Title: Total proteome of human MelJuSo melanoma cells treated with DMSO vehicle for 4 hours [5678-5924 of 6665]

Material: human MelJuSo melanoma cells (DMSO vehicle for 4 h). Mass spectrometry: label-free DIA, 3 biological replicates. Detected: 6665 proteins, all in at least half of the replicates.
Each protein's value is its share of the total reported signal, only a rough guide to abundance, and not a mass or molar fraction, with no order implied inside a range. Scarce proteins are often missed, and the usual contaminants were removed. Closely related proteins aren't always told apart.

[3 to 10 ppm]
ABL1; ADAT3; ADCY3; ADGRL2; ADI1; AGPAT3; AJUBA; ALAS1; ALG10/ALG10B; ALKBH2; AMMECR1L; AMZ2; ANAPC15; AP1S3; AP4E1; APH1A; ARL13B; ARNT; ATF7; ATG101; AZI2; B3GNT2; BAMBI; BARD1; BPIFB6; BRAF; C16orf87; C2orf69.
C3orf38; CAMSAP1; CASTOR2; CCDC127; CCND1; CDC37L1; CDCA4; CENPM; CEP250; CHD9/CHD8/CHD7; CHST10; CLEC16A; CLMN; COL4A2; COMTD1; COQ9; COX11; CRLF3; CTDSPL; CYSTM1; CYTH1/CYTH2; DAB2IP/RASAL2; DCAF11; DCP2; DNLZ; DUSP14; EIF4EBP2; ELP6.
ENTPD7; EPC2; ERBB2; ERCC6; ETV3; FAM168A; FAM204A; FAM222B; FAM234A; FAM32A; FAM98C; FANCB; FAR2; FASTKD3; FBXL6; FBXO3; FCHO2; FDX2; FGD4; FOXO3; FRA10AC1; FRMD5; FSAF1; FZD7; GDE1; GEMIN2; GLCCI1; GNPTAB.
GPC6; GPR89A/GPR89B; GRK4/GRK6; GSTZ1; GTPBP2; GTPBP6; HELZ2; HMGCL; HMGCR; HMGXB4; HOXB7; IBTK; IFT22; IL17RA; IMPACT; IPO13; JMJD7; KBTBD8; KCTD20; KDM5A; KLHL18; LHPP; LIN54; LPIN3; LRCH2/LRCH3; LRRC1; MAN2B1; MAP3K11.
MCM8; MCOLN1; MED11; MEIS2; MGA; MIA2; MLKL; MOB3A; MT-ND6; MTFMT; MTFR1L; MTO1; NAA38; NADK; NAV2; NBEAL1; NCAM1; NCOA7; NDST1; NFE2L1; NFRKB; NIN; NOL3; NRP1; NSD3; NSMAF; NSUN6; NTAQ1.
NUP42; OSBPL5; OXR1; PAG1; PAQR3; PARD6B; PBRM1; PBXIP1; PCDH1; PDSS1; PHF10; PIEZO1; PLD2; PLIN2; PLXNB3; PODXL2; POLG; POLG2; POMK; PPP1R21; PRKCQ/PRKCD; PROS1; PRR14L; PRSS23; PXDC1; PYGO2; RAB28; RAB4B.
RABEPK; RABGAP1L; RAD17; RALGAPA1; RARS2; RB1CC1; RELT; RETREG1; RINT1; RLIM; RNASEL; RNF123; ROGDI; RPS6KC1; RTN4IP1; RUSF1; RYBP; SCAP; SELENOT; SGMS1; SGTB; SH2B3; SIKE1; SLC11A2; SLC16A7; SLC30A6; SLC30A9; SLC33A1.
SLC35F6; SLC38A7; SLC5A3; SLC7A11; SLCO3A1; SMCR8; SMURF1; SMURF2; SNAP47; SNX16; SOX13; SP2; SPRED2; ST3GAL1/ST3GAL2; STK38L; STXBP5; SYNJ1; TADA1; TADA3; TAF1; TAF1A; TAP2; TBC1D14; TBC1D2B; TENT2; TFE3; TGFBR1; TIMMDC1.
TMEM126B; TMEM168; TMEM201; TMEM259; TMTC2; TRADD; TRIM13; TRIM14; TRPC4AP; TWIST1/TWIST2; UIMC1; USP33; WDSUB1; ZCCHC24; ZCCHC9; ZFP36L2/ZFP36L1; ZFP64; ZFYVE27; ZNF316; ZNF451; ZNF496; ZNF595; ZYG11B.